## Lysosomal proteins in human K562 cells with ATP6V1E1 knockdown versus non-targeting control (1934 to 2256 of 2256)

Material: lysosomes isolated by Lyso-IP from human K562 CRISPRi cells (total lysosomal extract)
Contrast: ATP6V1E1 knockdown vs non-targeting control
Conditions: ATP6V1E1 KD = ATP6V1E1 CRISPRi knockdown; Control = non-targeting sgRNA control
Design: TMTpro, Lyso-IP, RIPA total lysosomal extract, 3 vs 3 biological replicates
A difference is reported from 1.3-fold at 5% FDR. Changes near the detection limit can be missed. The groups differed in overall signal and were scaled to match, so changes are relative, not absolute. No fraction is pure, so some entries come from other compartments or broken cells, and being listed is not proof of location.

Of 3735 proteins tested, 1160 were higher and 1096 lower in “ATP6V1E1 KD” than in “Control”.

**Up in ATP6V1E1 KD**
gene	protein name	fold	q
HIKESHI	Protein Hikeshi	1.4×	0.0003
COMMD4	COMM domain-containing protein 4	1.4×	0.003
RABL3	Rab-like protein 3	1.4×	0.0001
SLC9A8	Sodium/hydrogen exchanger 8	1.4×	0.005
PRMT3	Protein arginine N-methyltransferase 3	1.4×	0.0009
ABHD17A	Alpha/beta hydrolase domain-containing protein 17A	1.4×	0.002
SCAMP4	Secretory carrier-associated membrane protein 4	1.4×	0.0003
CD53	Leukocyte surface antigen CD53	1.4×	0.0009
COPS7B	COP9 signalosome complex subunit 7b	1.4×	0.001
YWHAQ	14-3-3 protein theta	1.4×	0.0002
ZFYVE21	Zinc finger FYVE domain-containing protein 21	1.4×	0.004
SLC9A1	Sodium/hydrogen exchanger 1	1.4×	0.0008
ADGRE2	Adhesion G protein-coupled receptor E2	1.4×	0.0005
RAD23B	UV excision repair protein RAD23 homolog B	1.4×	0.0002
REEP4	Receptor expression-enhancing protein 4	1.4×	0.0006
GALNT10	Polypeptide N-acetylgalactosaminyltransferase 10	1.4×	0.0006
MAP2K1	Dual specificity mitogen-activated protein kinase kinase 1	1.4×	0.0004
PSMD8	26S proteasome non-ATPase regulatory subunit 8	1.4×	0.0002
SLC44A2	Choline transporter-like protein 2	1.4×	0.002
LPCAT2	Lysophosphatidylcholine acyltransferase 2	1.4×	0.0009
GAPVD1	GTPase-activating protein and VPS9 domain-containing protein 1	1.4×	0.0001
EEF1A2	Elongation factor 1-alpha 2	1.4×	0.0006
AK1	Adenylate kinase isoenzyme 1	1.4×	0.006
HACL1	2-hydroxyacyl-CoA lyase 1	1.4×	0.0001
PIP4K2C	Phosphatidylinositol 5-phosphate 4-kinase type-2 gamma	1.4×	0.005
PRPS2	Ribose-phosphate pyrophosphokinase 2	1.4×	0.0006
RPS10P5	Putative ribosomal protein eS10-like	1.4×	0.005
SH3GLB1	Endophilin-B1	1.4×	0.0006
GNPAT	Dihydroxyacetone phosphate acyltransferase	1.4×	0.0002
YWHAZ	14-3-3 protein zeta/delta	1.4×	0.0003
SLC19A2	Thiamine transporter 1	1.4×	0.01
PSMD3	26S proteasome non-ATPase regulatory subunit 3	1.4×	0.0004
GSPT1	Eukaryotic peptide chain release factor GTP-binding subunit ERF3A	1.4×	0.0002
QPCTL	Glutaminyl-peptide cyclotransferase-like protein	1.4×	0.0006
IGF2R	Cation-independent mannose-6-phosphate receptor	1.4×	0.005
IGBP1	Immunoglobulin-binding protein 1	1.4×	0.0008
ATP6V0A2	V-type proton ATPase 116 kDa subunit a 2	1.4×	0.002
SCAMP1	Secretory carrier-associated membrane protein 1	1.4×	0.0004
HSPA8	Heat shock cognate 71 kDa protein	1.4×	0.001
UBAC1	Ubiquitin-associated domain-containing protein 1	1.4×	0.0002
CD99L2	CD99 antigen-like protein 2	1.4×	0.0009
CAPN7	Calpain-7	1.4×	0.001
NUDT5	ADP-sugar pyrophosphatase	1.4×	0.0001
KPNA6	Importin subunit alpha-7	1.4×	0.002
USE1	Vesicle transport protein USE1	1.4×	0.0001
AGPS	Alkyldihydroxyacetonephosphate synthase, peroxisomal	1.4×	0.0002
ACOT8	Acyl-coenzyme A thioesterase 8	1.4×	0.001
PGM2	Phosphopentomutase	1.4×	0.005
SGTA	Small glutamine-rich tetratricopeptide repeat-containing protein alpha	1.4×	0.0001
DRG2	Developmentally-regulated GTP-binding protein 2	1.4×	0.008
PSMB4	Proteasome subunit beta type-4	1.4×	0.002
LRRC8B	Volume-regulated anion channel subunit LRRC8B	1.4×	0.003
KPNA5	Importin subunit alpha-6	1.4×	0.001
ANO6	Anoctamin-6	1.4×	0.0005
RAB5C	Ras-related protein Rab-5C	1.4×	0.004
SMS	Spermine synthase	1.4×	0.001
LGALS8	Galectin-8	1.4×	0.0003
SHTN1	Shootin-1	1.4×	0.001
GLB1L2	Beta-galactosidase-1-like protein 2	1.4×	0.008
USP14	Ubiquitin carboxyl-terminal hydrolase 14	1.4×	0.0003
PPP6R3	Serine/threonine-protein phosphatase 6 regulatory subunit 3	1.4×	0.0004
LEPROT	Leptin receptor gene-related protein	1.4×	0.001
ARL1	ADP-ribosylation factor-like protein 1	1.4×	0.0002
ARRDC4	Arrestin domain-containing protein 4	1.4×	0.009
LMBRD2	G-protein coupled receptor-associated protein LMBRD2	1.4×	0.0005
ATP2A2	Sarcoplasmic/endoplasmic reticulum calcium ATPase 2	1.4×	0.0006
CMTM6	CKLF-like MARVEL transmembrane domain-containing protein 6	1.4×	0.002
ELMOD2	ELMO domain-containing protein 2	1.4×	0.0005
NPLOC4	Nuclear protein localization protein 4 homolog	1.4×	0.0002
EHHADH	Peroxisomal bifunctional enzyme	1.4×	0.0002
CORO7	Coronin-7	1.4×	0.001
AKR1C1	Aldo-keto reductase family 1 member C1	1.4×	0.002
ARFGAP1	ADP-ribosylation factor GTPase-activating protein 1	1.4×	0.0007
ADRM1	Proteasomal ubiquitin receptor ADRM1	1.4×	0.001
TRPM7	Transient receptor potential cation channel subfamily M member 7	1.4×	0.001
TRIM11	E3 ubiquitin-protein ligase TRIM11	1.4×	0.03
FAM174B	Membrane protein FAM174B	1.4×	0.002
STAM2	Signal transducing adapter molecule 2	1.4×	0.003
PGRMC1	Membrane-associated progesterone receptor component 1	1.4×	0.0004
TLN1	Talin-1	1.4×	0.0005
MIB1	E3 ubiquitin-protein ligase MIB1	1.4×	0.002
LRPAP1	Alpha-2-macroglobulin receptor-associated protein	1.4×	0.0002
SLC30A5	Proton-coupled zinc antiporter SLC30A5	1.4×	0.001
CACYBP	Calcyclin-binding protein	1.4×	0.001
NUTF2	Nuclear transport factor 2	1.4×	0.001
ANO10	Anoctamin-10	1.4×	0.001
RFFL	E3 ubiquitin-protein ligase rififylin	1.4×	0.005
VPS33B	Vacuolar protein sorting-associated protein 33B	1.4×	0.002
STAT1	Signal transducer and activator of transcription 1-alpha/beta	1.4×	0.0006
SYVN1	E3 ubiquitin-protein ligase synoviolin	1.4×	0.0009
ACSL3	Fatty acid CoA ligase Acsl3	1.4×	0.0003
BCAP29	B-cell receptor-associated protein 29	1.4×	0.0002
PSMB2	Proteasome subunit beta type-2	1.4×	0.0002
SLC29A2	Equilibrative nucleoside transporter 2	1.4×	0.002
SEC24C	Protein transport protein Sec24C	1.4×	0.0007
COPZ1	Coatomer subunit zeta-1	1.4×	0.0006
PRKAR1B	cAMP-dependent protein kinase type I-beta regulatory subunit	1.4×	0.0004
PTPRF	Receptor-type tyrosine-protein phosphatase F	1.4×	0.003
CERT1	Ceramide transfer protein	1.4×	0.001
ARL5B	ADP-ribosylation factor-like protein 5B	1.4×	0.003
FAM114A2	Protein FAM114A2	1.3×	0.0003
TTLL12	Tubulin--tyrosine ligase-like protein 12	1.3×	0.001
CYB5B	Cytochrome b5 type B	1.3×	0.0008
NAMPT	Nicotinamide phosphoribosyltransferase	1.3×	0.0008
OTUB1	Ubiquitin thioesterase OTUB1	1.3×	0.002
IPO8	Importin-8	1.3×	0.003
UBR4	E3 ubiquitin-protein ligase UBR4	1.3×	0.0002
KHNYN	Protein KHNYN	1.3×	0.008
RNH1	Ribonuclease inhibitor	1.3×	0.002
ISG20L2	Interferon-stimulated 20 kDa exonuclease-like 2	1.3×	0.001
PRSS21	Testisin	1.3×	0.0009
TTC1	Tetratricopeptide repeat protein 1	1.3×	0.004
CRLF3	Cytokine receptor-like factor 3	1.3×	0.003
SLC2A4	Solute carrier family 2, facilitated glucose transporter member 4	1.3×	0.01
PNKD	Probable thioesterase PNKD	1.3×	0.01
VTI1A	Vesicle transport through interaction with t-SNAREs homolog 1A	1.3×	0.002
XPO7	Exportin-7	1.3×	0.001
POFUT2	GDP-fucose protein O-fucosyltransferase 2	1.3×	0.008
SYAP1	Synapse-associated protein 1	1.3×	0.0006
PPM1F	Protein phosphatase 1F	1.3×	0.0004
KPNA1	Importin subunit alpha-5	1.3×	0.0007
FKBP4	Peptidyl-prolyl cis-trans isomerase FKBP4	1.3×	0.001
CIAPIN1	Anamorsin	1.3×	0.006
LSM1	U6 snRNA-associated Sm-like protein LSm1	1.3×	0.01
TXNDC9	Thioredoxin domain-containing protein 9	1.3×	0.003
TUBB3	Tubulin beta-3 chain	1.3×	0.001
NCEH1	Neutral cholesterol ester hydrolase 1	1.3×	0.007
PGRMC2	Membrane-associated progesterone receptor component 2	1.3×	0.001
GALE	UDP-glucose 4-epimerase	1.3×	0.002
VAPB	Vesicle-associated membrane protein-associated protein B/C	1.3×	0.0005
LIMS1	LIM and senescent cell antigen-like-containing domain protein 1	1.3×	0.0006
PSME4	Proteasome activator complex subunit 4	1.3×	0.0005
PPAT	Amidophosphoribosyltransferase	1.3×	0.001
DPM3	Dolichol-phosphate mannosyltransferase subunit 3	1.3×	0.0007
TXNDC15	Thioredoxin domain-containing protein 15	1.3×	0.004
UBE2M	NEDD8-conjugating enzyme Ubc12	1.3×	0.001
PTGES3	Prostaglandin E synthase 3	1.3×	0.002
RAB32	Ras-related protein Rab-32	1.3×	0.005
TNPO3	Transportin-3	1.3×	0.0002
VCP	Transitional endoplasmic reticulum ATPase	1.3×	0.0007
FTSJ1	tRNA (cytidine(32)/guanosine(34)-2'-O)-methyltransferase	1.3×	0.003
TSNAX	Translin-associated protein X	1.3×	0.0008
GNB1L	Guanine nucleotide-binding protein subunit beta-like protein 1	1.3×	0.005
TES	Testin	1.3×	0.0009
SPCS3	Signal peptidase complex subunit 3	1.3×	0.0006
KPNB1	Importin subunit beta-1	1.3×	0.0006
PPID	Peptidyl-prolyl cis-trans isomerase D	1.3×	0.001
SOAT1	Sterol O-acyltransferase 1	1.3×	0.005
DOCK2	Dedicator of cytokinesis protein 2	1.3×	0.0008
DPM1	Dolichol-phosphate mannosyltransferase subunit 1	1.3×	0.002
PSMD13	26S proteasome non-ATPase regulatory subunit 13	1.3×	0.001
EEF1D	Elongation factor 1-delta	1.3×	0.005
DNAJC1	DnaJ homolog subfamily C member 1	1.3×	0.002
TMEM237	Transmembrane protein 237	1.3×	0.001
PAIP1	Polyadenylate-binding protein-interacting protein 1	1.3×	0.001
ELP1	Elongator complex protein 1	1.3×	0.02
TRIP13	Pachytene checkpoint protein 2 homolog	1.3×	0.0004
WASF2	Actin-binding protein WASF2	1.3×	0.003
TACC3	Transforming acidic coiled-coil-containing protein 3	1.3×	0.004
RAB43	Ras-related protein Rab-43	1.3×	0.003
GRK2	Beta-adrenergic receptor kinase 1	1.3×	0.009
TMX3	Protein disulfide-isomerase TMX3	1.3×	0.001
STOML3	Stomatin-like protein 3	1.3×	0.02
SORT1	Sortilin	1.3×	0.003
TMBIM1	Protein lifeguard 3	1.3×	0.003
SLC6A6	Sodium- and chloride-dependent taurine transporter	1.3×	0.003
HSD17B11	Estradiol 17-beta-dehydrogenase 11	1.3×	0.002
CAND1	Cullin-associated NEDD8-dissociated protein 1	1.3×	0.005
Q5XG85		1.3×	0.01
TUBB1	Tubulin beta-1 chain	1.3×	0.004
TNFRSF8	Tumor necrosis factor receptor superfamily member 8	1.3×	0.01
PTRHD1	Putative peptidyl-tRNA hydrolase PTRHD1	1.3×	0.0006
TSPAN31	Tetraspanin-31	1.3×	0.008
PPP6C	Serine/threonine-protein phosphatase 6 catalytic subunit	1.3×	0.005
DERL2	Derlin-2	1.3×	0.01
TMEM9B	Transmembrane protein 9B	1.3×	0.008
OS9	Protein OS-9	1.3×	0.0006
M6PR	Cation-dependent mannose-6-phosphate receptor	1.3×	0.01
SPRY4	Protein sprouty homolog 4	1.3×	0.005
SLC33A1	Acetyl-coenzyme A transporter 1	1.3×	0.006
UMPS	Uridine 5'-monophosphate synthase	1.3×	0.003
DDX19B	ATP-dependent RNA helicase DDX19B	1.3×	0.001
COPS4	COP9 signalosome complex subunit 4	1.3×	0.002
DNAJC7	DnaJ homolog subfamily C member 7	1.3×	0.002
MAGT1	Dolichyl-diphosphooligosaccharide--protein glycosyltransferase subunit MAGT1	1.3×	0.002
ECI2	Enoyl-CoA delta isomerase 2	1.3×	0.0008
ARL6IP5	PRA1 family protein 3	1.3×	0.004
CBR3	Carbonyl reductase [NADPH] 3	1.3×	0.02
MAPK3	Mitogen-activated protein kinase 3	1.3×	0.001
TMEM41A	Transmembrane protein 41A	1.3×	0.004
C18orf32	UPF0729 protein C18orf32	1.3×	0.004
SLC7A6	Y+L amino acid transporter 2	1.3×	0.006
HSD17B12	Very-long-chain 3-oxoacyl-CoA reductase	1.3×	0.0009

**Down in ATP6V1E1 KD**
symbol	description	fold	q
RUBCN	Run domain Beclin-1-interacting and cysteine-rich domain-containing protein	1.4×	0.002
MYCBP	c-Myc-binding protein	1.4×	0.0002
PUS1	Pseudouridylate synthase 1 homolog	1.4×	0.0003
CWC25	Pre-mRNA-splicing factor CWC25 homolog	1.4×	0.001
GALNT7	N-acetylgalactosaminyltransferase 7	1.4×	0.0008
PUM1	Pumilio homolog 1	1.4×	0.002
NDUFS3	NADH dehydrogenase [ubiquinone] iron-sulfur protein 3, mitochondrial	1.4×	0.0005
TWF2	Twinfilin-2	1.4×	0.0004
ELMO1	Engulfment and cell motility protein 1	1.4×	0.002
EXOC5	Exocyst complex component 5	1.4×	0.001
TRAPPC14	Trafficking protein particle complex subunit 14	1.4×	0.001
MRPS28	Small ribosomal subunit protein bS1m	1.4×	0.001
RAMACL	RNA guanine-N7 methyltransferase-activating subunit-like protein	1.4×	0.0005
TUBG1	Tubulin gamma-1 chain	1.4×	0.0002
ARRDC1	Arrestin domain-containing protein 1	1.4×	0.0007
FXR1	RNA-binding protein FXR1	1.4×	0.0003
USP7	Ubiquitin carboxyl-terminal hydrolase 7	1.4×	0.0002
RRAS2	Ras-related protein R-Ras2	1.4×	0.0003
NUP98	Nuclear pore complex protein Nup98-Nup96	1.4×	0.0008
PIK3C3	Phosphatidylinositol 3-kinase catalytic subunit type 3	1.4×	0.001
GNAI2	Guanine nucleotide-binding protein G(i) subunit alpha-2	1.4×	0.001
IGF2BP2	Insulin-like growth factor 2 mRNA-binding protein 2	1.4×	0.003
TBC1D5	TBC1 domain family member 5	1.4×	0.005
DHX30	ATP-dependent RNA helicase DHX30	1.4×	0.0009
RPL11	Large ribosomal subunit protein uL5	1.4×	0.0003
RPL36A	Large ribosomal subunit protein eL42	1.4×	0.002
OXNAD1	Oxidoreductase NAD-binding domain-containing protein 1	1.4×	0.001
FCHO2	F-BAR domain only protein 2	1.4×	0.002
AK3	GTP:AMP phosphotransferase AK3, mitochondrial	1.4×	0.0006
NOL11	Nucleolar protein 11	1.4×	0.003
COTL1	Coactosin-like protein	1.4×	0.0003
LSM8	U6 snRNA-associated Sm-like protein LSm8	1.4×	0.001
EIF1AY	Eukaryotic translation initiation factor 1A, Y-chromosomal	1.4×	0.0006
FAM120B	Constitutive coactivator of peroxisome proliferator-activated receptor gamma	1.4×	0.0002
HEATR1	HEAT repeat-containing protein 1	1.4×	0.002
ACTR1A	Alpha-centractin	1.4×	0.001
MRPS15	Small ribosomal subunit protein uS15m	1.4×	0.002
LMNB1	Lamin-B1	1.4×	0.009
SYCP1	Synaptonemal complex protein 1	1.4×	0.0003
SNX6	Sorting nexin-6	1.4×	0.002
MRPL12	Large ribosomal subunit protein bL12m	1.4×	0.002
MIPEP	Mitochondrial intermediate peptidase	1.4×	0.003
DIAPH3	Protein diaphanous homolog 3	1.4×	0.0007
TRIM35	E3 ubiquitin-protein ligase TRIM35	1.4×	0.006
EXOC3L2	Exocyst complex component 3-like protein 2	1.4×	0.0009
CD82	CD82 antigen	1.4×	0.005
ICAM2	Intercellular adhesion molecule 2	1.4×	0.0004
MAGEB2	Melanoma-associated antigen B2	1.4×	0.0005
EIF3C	Eukaryotic translation initiation factor 3 subunit C	1.4×	0.003
KRAS	GTPase KRas	1.3×	0.0007
COX5A	Cytochrome c oxidase subunit 5A, mitochondrial	1.3×	0.007
NUP210	Nuclear pore membrane glycoprotein 210	1.3×	0.0005
YTHDF3	YTH domain-containing family protein 3	1.3×	0.0005
NEU1	Sialidase-1	1.3×	0.002
MRPL24	Large ribosomal subunit protein uL24m	1.3×	0.001
MRPS9	Small ribosomal subunit protein uS9m	1.3×	0.0003
SHMT2	Serine hydroxymethyltransferase, mitochondrial	1.3×	0.001
TOE1	Target of EGR1 protein 1	1.3×	0.001
CYCS	Cytochrome c	1.3×	0.001
MRPL1	Large ribosomal subunit protein uL1m	1.3×	0.001
NEU3	Sialidase-3	1.3×	0.0005
SRP54	Signal recognition particle subunit SRP54	1.3×	0.0004
NADK2	NAD kinase 2, mitochondrial	1.3×	0.0008
ACTR1B	Beta-centractin	1.3×	0.02
ARPC4	Actin-related protein 2/3 complex subunit 4	1.3×	0.0002
NDUFS5	NADH dehydrogenase [ubiquinone] iron-sulfur protein 5	1.3×	0.0006
COA3	Cytochrome c oxidase assembly factor 3 homolog, mitochondrial	1.3×	0.002
GNB2	Guanine nucleotide-binding protein G(I)/G(S)/G(T) subunit beta-2	1.3×	0.003
UTP18	U3 small nucleolar RNA-associated protein 18 homolog	1.3×	0.003
PAM16	Mitochondrial import inner membrane translocase subunit TIM16	1.3×	0.001
PDPR	Pyruvate dehydrogenase phosphatase regulatory subunit, mitochondrial	1.3×	0.01
NUP205	Nuclear pore complex protein Nup205	1.3×	0.0007
GCSH	Glycine cleavage system H protein, mitochondrial	1.3×	0.002
FARSA	Phenylalanine--tRNA ligase alpha subunit	1.3×	0.001
COMTD1	Catechol O-methyltransferase domain-containing protein 1	1.3×	0.02
GHITM	Growth hormone-inducible transmembrane protein	1.3×	0.003
NUMB	Protein numb homolog	1.3×	0.006
BORCS6	BLOC-1-related complex subunit 6	1.3×	0.0006
MACROD1	ADP-ribose glycohydrolase MACROD1	1.3×	0.007
UVRAG	UV radiation resistance-associated gene protein	1.3×	0.002
MRPL11	Large ribosomal subunit protein uL11m	1.3×	0.003
TRIT1	tRNA dimethylallyltransferase	1.3×	0.003
REPS1	RalBP1-associated Eps domain-containing protein 1	1.3×	0.007
ELOC	Elongin-C	1.3×	0.0004
ACADVL	Very long-chain specific acyl-CoA dehydrogenase, mitochondrial	1.3×	0.004
MCCC2	Methylcrotonoyl-CoA carboxylase beta chain, mitochondrial	1.3×	0.003
MTHFD1L	Monofunctional C1-tetrahydrofolate synthase, mitochondrial	1.3×	0.003
TBRG4	FAST kinase domain-containing protein 4	1.3×	0.0008
MRRF	Ribosome-recycling factor, mitochondrial	1.3×	0.03
FLOT1	Flotillin-1	1.3×	0.001
SMPD4	Sphingomyelin phosphodiesterase 4	1.3×	0.0004
EIF5A	Eukaryotic translation initiation factor 5A-1	1.3×	0.01
HIBCH	3-hydroxyisobutyryl-CoA hydrolase, mitochondrial	1.3×	0.002
RAP2C	Ras-related protein Rap-2c	1.3×	0.0005
VTI1B	Vesicle transport through interaction with t-SNAREs homolog 1B	1.3×	0.002
GNAQ	Guanine nucleotide-binding protein G(q) subunit alpha	1.3×	0.002
PIKFYVE	1-phosphatidylinositol 3-phosphate 5-kinase	1.3×	0.02
MRPL28	Large ribosomal subunit protein bL28m	1.3×	0.002
GNA11	Guanine nucleotide-binding protein subunit alpha-11	1.3×	0.002
SERPINB6	Serpin B6	1.3×	0.01
LBR	Delta(14)-sterol reductase LBR	1.3×	0.002
DDX3X	ATP-dependent RNA helicase DDX3X	1.3×	0.0007
FDXR	NADPH:adrenodoxin oxidoreductase, mitochondrial	1.3×	0.002
MRPL46	Large ribosomal subunit protein mL46	1.3×	0.0009
WDR1	WD repeat-containing protein 1	1.3×	0.0004
MRPL47	Large ribosomal subunit protein uL29m	1.3×	0.002
DCTN4	Dynactin subunit 4	1.3×	0.003
VAMP7	Vesicle-associated membrane protein 7	1.3×	0.005
LYZ	Lysozyme C	1.3×	0.04
MRPS27	Small ribosomal subunit protein mS27	1.3×	0.0008
RPL8	Large ribosomal subunit protein uL2	1.3×	0.0007
PLPP2	Phospholipid phosphatase 2	1.3×	0.006
RHOXF2	Rhox homeobox family member 2	1.3×	0.003
CAPZB	F-actin-capping protein subunit beta	1.3×	0.0009
TIMM50	Mitochondrial import inner membrane translocase subunit TIM50	1.3×	0.002
ZNHIT2	Zinc finger HIT domain-containing protein 2	1.3×	0.01
FLOT2	Flotillin-2	1.3×	0.002
NT5C3A	Cytosolic 5'-nucleotidase 3A	1.3×	0.0007
CDC16	Cell division cycle protein 16 homolog	1.3×	0.002
GRPEL1	GrpE protein homolog 1, mitochondrial	1.3×	0.004
RCC1L	RCC1-like G exchanging factor-like protein	1.3×	0.003
PLXNB2	Plexin-B2	1.3×	0.002
MRPL45	Large ribosomal subunit protein mL45	1.3×	0.002
PIGBOS1	Protein PIGBOS1	1.3×	0.03
MRPS18A	Large ribosomal subunit protein mL66	1.3×	0.006
RPS24	Small ribosomal subunit protein eS24	1.3×	0.0008
SRPK1	SRSF protein kinase 1	1.3×	0.0004
PTPMT1	Phosphatidylglycerophosphatase and protein-tyrosine phosphatase 1	1.3×	0.007
DDX1	ATP-dependent RNA helicase DDX1	1.3×	0.002
AIFM1	Apoptosis-inducing factor 1, mitochondrial	1.3×	0.005